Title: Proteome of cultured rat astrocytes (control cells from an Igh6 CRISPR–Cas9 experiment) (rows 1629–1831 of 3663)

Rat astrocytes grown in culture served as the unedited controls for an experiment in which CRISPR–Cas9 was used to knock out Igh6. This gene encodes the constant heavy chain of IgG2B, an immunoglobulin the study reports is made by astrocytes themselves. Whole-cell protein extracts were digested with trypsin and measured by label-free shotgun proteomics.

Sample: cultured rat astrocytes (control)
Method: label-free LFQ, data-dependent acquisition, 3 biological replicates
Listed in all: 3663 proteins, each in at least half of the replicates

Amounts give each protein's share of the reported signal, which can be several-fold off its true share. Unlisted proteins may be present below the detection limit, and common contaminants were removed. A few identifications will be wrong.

3-ketodihydrosphingosine reductase (Kdsr): 61 ppm; Protein RER1 (Rer1): 61 ppm; Major facilitator superfamily domain containing 10 (Mfsd10): 61 ppm; Tyrosine-protein phosphatase non-receptor type 13 (Ptpn13): 61 ppm; SWI/SNF-related matrix-associated actin-dependent regulator of chromatin subfamily D member 2 (Smarcd2): 61 ppm; DNA polymerase alpha subunit B (Pola2): 61 ppm; Protein phosphatase 1 regulatory subunit 14B (Ppp1r14b): 61 ppm; Serine/threonine-protein kinase 24 (Stk24): 61 ppm; Serum paraoxonase/arylesterase 2 (Pon2): 61 ppm; Macrophage-capping protein (Capg): 61 ppm; 2,4-dienoyl-CoA reductase [(3E)-enoyl-CoA-producing], mitochondrial (Decr1): 61 ppm; ATP-dependent RNA helicase (Ddx18): 61 ppm; Protein enabled homolog (Enah): 61 ppm; Proteasome subunit beta type-8 (Psmb8): 60 ppm; Pleckstrin homology domain interacting protein (Phip): 60 ppm; CCR4-NOT transcription complex subunit 9 (Cnot9): 60 ppm; Xaa-Pro dipeptidase (Pepd): 60 ppm; Ragulator complex protein LAMTOR1 (Lamtor1): 60 ppm; Serine/threonine-protein kinase OSR1 (Oxsr1): 60 ppm; Adipocyte plasma membrane-associated protein (Apmap): 60 ppm.
Toll-interacting protein (Tollip): 60 ppm; Translin-associated protein X (Tsnax): 60 ppm; Wiskott-Aldrich syndrome protein family member (Wasf2): 60 ppm; Prenylcysteine oxidase 1 (Pcyox1): 60 ppm; CDC16 cell division cycle 16 homolog (S. cerevisiae) (Cdc16): 60 ppm; RNA polymerase II-associated factor 1 homolog (Paf1): 60 ppm; Serine/threonine-protein phosphatase 5 (Ppp5c): 60 ppm; Dihydroorotate dehydrogenase (quinone), mitochondrial (Dhodh): 59 ppm; Plexin-A4 (Plxna4): 59 ppm; U2 snRNP-associated SURP domain containing (U2surp): 59 ppm; SEC24 homolog A, COPII coat complex component (Sec24a): 59 ppm; Deoxyuridine 5'-triphosphate nucleotidohydrolase (Dut): 59 ppm; Long-chain-fatty-acid--CoA ligase 5 (Acsl5): 59 ppm; Protein unc-45 homolog A (Unc45a): 59 ppm; Peptidyl-prolyl cis-trans isomerase FKBP9 (Fkbp9): 59 ppm; Basigin (Bsg): 59 ppm; Ras-related protein Rab-35 (Rab35): 59 ppm; BAG family molecular chaperone regulator 2 (Bag2): 59 ppm; Fam49b protein (Cyrib): 59 ppm; Striatin (Strn): 59 ppm.
E3 ubiquitin-protein ligase UBR5 (Ubr5): 59 ppm; FAST kinase domain-containing protein 4 (Tbrg4): 59 ppm; Death-associated protein kinase 1 (Dapk1): 59 ppm, detected in 2 of 3; Periplakin (Ppl): 59 ppm; Exosome complex exonuclease RRP44 (Dis3): 58 ppm; Elongation factor-like GTPase 1 (Efl1): 58 ppm; PRA1 family protein (Praf2): 58 ppm; Inactive C-alpha-formylglycine-generating enzyme 2 (Sumf2): 58 ppm; Isoamyl acetate-hydrolyzing esterase 1 homolog (Iah1): 58 ppm; Guanine nucleotide-binding protein G(I)/G(S)/G(T) subunit beta-1 (Gnb1): 58 ppm; Translation initiation factor eIF2B subunit delta (Eif2b4): 58 ppm; Double-strand break repair protein MRE11 (Mre11): 58 ppm; WD repeat domain 36 (Wdr36): 58 ppm; Gmppb: 58 ppm; Cytosolic Fe-S cluster assembly factor NUBP2 (Nubp2): 58 ppm; Triokinase/FMN cyclase (Tkfc): 58 ppm; X-ray repair cross-complementing protein 6 (Xrcc6): 58 ppm; DNA primase large subunit (Prim2): 58 ppm; CUGBP Elav-like family member 1 (Celf1): 58 ppm; Protein NDRG1 (Ndrg1): 58 ppm.
Mitochondrial dicarboxylate carrier (Slc25a10): 57 ppm; Pre-mRNA 3'-end-processing factor FIP1 (Fip1l1): 57 ppm; LSM2 homolog, U6 small nuclear RNA and mRNA degradation associated (Lsm2): 57 ppm; BRCA2 and CDKN1A-interacting protein (Bccip): 57 ppm; Dual specificity mitogen-activated protein kinase kinase 4 (Map2k4): 57 ppm; Protein FAM136A (Fam136a): 57 ppm; NFU1 iron-sulfur cluster scaffold homolog, mitochondrial (Nfu1): 57 ppm; Phospholipid phosphatase 3 (Plpp3): 57 ppm; Sequestosome-1 (Sqstm1): 57 ppm; Mitogen-activated protein kinase kinase kinase (Map3k21): 57 ppm, detected in 2 of 3; Seh1l: 57 ppm; Nuclear receptor-binding protein (Nrbp1): 57 ppm; Pre-mRNA-processing factor 40 homolog A (Prpf40a): 57 ppm; Cullin-5 (Cul5): 57 ppm; AT hook containing transcription factor 1 (Ahctf1): 57 ppm; LOC100911356: 56 ppm; Cyclin-dependent kinase 7 (Cdk7): 56 ppm; Sphingosine-1-phosphate lyase 1 (Sgpl1): 56 ppm; 5'-AMP-activated protein kinase catalytic subunit alpha-1 (Prkaa1): 56 ppm; Coatomer subunit gamma-2 (Copg2): 56 ppm.
Chitinase domain-containing protein 1 (Chid1): 56 ppm; Exportin 7 (Xpo7): 56 ppm; Aminopeptidase B (Rnpep): 56 ppm; Flotillin-1 (Flot1): 56 ppm; Nucleoporin 214 (Nup214): 56 ppm; Mitochondrial import receptor subunit TOM70 (Tomm70): 56 ppm; ES1 protein homolog, mitochondrial (P56571): 56 ppm; Multifunctional methyltransferase subunit TRM112-like protein (Trmt112): 56 ppm; Deoxyhypusine hydroxylase (Dohh): 56 ppm; Succinyl-CoA:3-ketoacid coenzyme A transferase 1, mitochondrial (Oxct1): 56 ppm; Proteasome subunit beta type-7 (Psmb7): 56 ppm; Serine/threonine-protein phosphatase 2A 55 kDa regulatory subunit B alpha isoform (Ppp2r2a): 56 ppm; non-specific serine/threonine protein kinase (Nek9): 56 ppm; Asf1b: 56 ppm; Nucleolar transcription factor 1 (Ubtf): 56 ppm; Tyrosine-protein phosphatase non-receptor type 1 (Ptpn1): 56 ppm; Nuclear FMR1 interacting protein 2 (Nufip2): 55 ppm; dolichyl-phosphate-mannose--protein mannosyltransferase (Tmtc3): 55 ppm; Polr1c: 55 ppm; Luc7-like protein (Luc7l3): 55 ppm.
Switching B-cell complex subunit SWAP70 (Swap70): 55 ppm; Cohesin subunit SA (Stag2): 55 ppm; Hypk: 55 ppm; Histone H2A.Z (H2az1): 55 ppm; Anaphase-promoting complex subunit 2 (Anapc2): 55 ppm; Double PHD fingers 2 (Dpf2): 55 ppm; Elongator complex protein 2 (Elp2): 55 ppm; N-alpha-acetyltransferase 25, NatB auxiliary subunit (Naa25): 55 ppm; HEAT repeat-containing protein 3 (Heatr3): 55 ppm; Mitochondrial carnitine/acylcarnitine carrier protein (Slc25a20): 55 ppm; DNA polymerase alpha catalytic subunit (Pola1): 54 ppm; Nucleolar and coiled-body phosphoprotein 1 (Nolc1): 54 ppm; Kinesin-like protein KIF2C (Kif2c): 54 ppm; Phpt1: 54 ppm; Immediate early response 3-interacting protein 1 (Ier3ip1): 54 ppm; Protein-L-isoaspartate(D-aspartate) O-methyltransferase (Pcmt1): 54 ppm; Syntenin-1 (Sdcbp): 54 ppm; CAP-Gly domain-containing linker protein 1 (Clip1): 54 ppm; Ubiquitin carboxyl-terminal hydrolase (Uchl5): 54 ppm; mRNA export factor (Rae1): 54 ppm.
Protein PRRC2A (Prrc2a): 54 ppm; Tumor susceptibility gene 101 protein (Tsg101): 54 ppm; WASH complex subunit 2 (Washc2): 54 ppm; Dynamin-like GTPase OPA1, mitochondrial (Opa1): 54 ppm; PTPRF interacting protein alpha 1 (Ppfia1): 54 ppm; Twinfilin actin-binding protein 2 (Twf2): 54 ppm; Rad21: 54 ppm; Myc box-dependent-interacting protein 1 (Bin1): 54 ppm; Splicing factor 45 (Rbm17): 53 ppm; Phosphoglucomutase 2 (Pgm2): 53 ppm; La-related protein 7 (Larp7): 53 ppm; Choline-phosphate cytidylyltransferase A (Pcyt1a): 53 ppm; Tumor necrosis factor receptor type 1-associated DEATH domain protein (Tradd): 53 ppm; Protein O-glucosyltransferase 1 (Poglut1): 53 ppm; MIPP65 (Ndufv3): 53 ppm; RNA-binding protein RO60 (Ro60): 53 ppm; ethanolamine kinase (Etnk1): 53 ppm; Histone-arginine methyltransferase CARM1 (Carm1): 53 ppm; Tripeptidyl-peptidase 1 (Tpp1): 53 ppm; Vbp1: 53 ppm.
Stomatin (Stom): 53 ppm; Superoxide dismutase [Mn], mitochondrial (Sod2): 53 ppm; Calcium uniporter protein (Mcu): 53 ppm; Leucyl-cystinyl aminopeptidase (Lnpep): 53 ppm; Alpha-ketoglutarate-dependent dioxygenase FTO (Fto): 52 ppm; Zinc finger protein ZPR1 (Zpr1): 52 ppm; Catechol O-methyltransferase (Comt): 52 ppm; GA binding protein transcription factor subunit alpha (Gabpa): 52 ppm; Replication factor C subunit 1 (Rfc1): 52 ppm; Short-chain specific acyl-CoA dehydrogenase, mitochondrial (Acads): 52 ppm; Disks large homolog 1 (Dlg1): 52 ppm; Mitogen-activated protein kinase 15 (Mapk15): 52 ppm; Transducin beta-like protein 3 (Tbl3): 52 ppm; SNW domain-containing protein 1 (Snw1): 52 ppm; UDP-glucuronosyltransferase 1A6 (Ugt1a6): 52 ppm; Heterogeneous nuclear ribonucleoprotein H3 (Hnrnph3): 52 ppm; NADH dehydrogenase [ubiquinone] 1 alpha subcomplex subunit 2 (Ndufa2): 52 ppm; Unconventional myosin-VI (Myo6): 52 ppm; Mitochondrial import inner membrane translocase subunit Tim8 A (Timm8a): 52 ppm; Rab3 GTPase-activating protein non-catalytic subunit (Rab3gap2): 52 ppm.
CST complex subunit CTC1 (Ctc1): 52 ppm; Deoxyhypusine synthase (Dhps): 52 ppm; Opioid growth factor receptor (Ogfr): 52 ppm; Perilipin (Plin3): 52 ppm; Hook3: 52 ppm; Galectin-3-binding protein (Lgals3bp): 52 ppm; PHD finger-like domain-containing protein 5A (Phf5a): 52 ppm; Interferon-induced, double-stranded RNA-activated protein kinase (Eif2ak2): 51 ppm; CUGBP Elav-like family member 2 (Celf2): 51 ppm; AP-1 complex subunit mu-1 (Ap1m1): 51 ppm; Signal transducer and activator of transcription 5A (Stat5a): 51 ppm; dTMP kinase (Dtymk): 51 ppm; Endoplasmic reticulum membrane protein complex subunit 7 (Emc7): 51 ppm; Cdc42 effector protein 1 (Cdc42ep1): 51 ppm; Flotillin-2 (Flot2): 51 ppm; Small nuclear ribonucleoprotein E (Snrpepl2): 51 ppm, detected in 2 of 3; Lsm4: 51 ppm; Ubiquitin-like protein 7 (Ubl7): 51 ppm; Protein scribble homolog (Scrib): 51 ppm; Testis expressed 10 (Tex10): 51 ppm.
LAS1-like, ribosome biogenesis factor (Las1l): 51 ppm; Clustered mitochondria protein homolog (Cluh): 51 ppm; NADH dehydrogenase [ubiquinone] 1 alpha subcomplex subunit 13 (Ndufa13): 51 ppm; Serine/threonine-protein phosphatase 4 catalytic subunit (Ppp4c): 51 ppm; Pumilio homolog 1 (Pum1): 51 ppm; Heterogeneous nuclear ribonucleoprotein H2 (Hnrnph2): 51 ppm; Polypyrimidine tract-binding protein 3 (Ptbp3): 51 ppm; Protein BUD31 homolog (Bud31): 51 ppm; Plasminogen activator inhibitor 1 (Serpine1): 50 ppm; ER membrane protein complex subunit 3 (Emc3): 50 ppm; Transcription and mRNA export factor ENY2 (Eny2): 50 ppm; Unc-84 homolog A (C. elegans) (Sun1): 50 ppm; Nhp2: 50 ppm; Cyclin-dependent kinases regulatory subunit (LOC100362620): 50 ppm; Mannose-6-phosphate isomerase (Mpi): 50 ppm; IST1 homolog (Ist1): 50 ppm; Glutathione peroxidase (Gpx7): 50 ppm; Fatty acyl-CoA reductase 1 (Far1): 50 ppm; Ribosome assembly factor mrt4 (Mrto4): 50 ppm; Integrator complex subunit 3 (Ints3): 50 ppm.
Retinal rod rhodopsin-sensitive cGMP 3',5'-cyclic phosphodiesterase subunit delta (Pde6d): 50 ppm; Ribonucleoprotein PTB-binding 1 (Raver1): 50 ppm; RAS related 2 (Rras2): 50 ppm.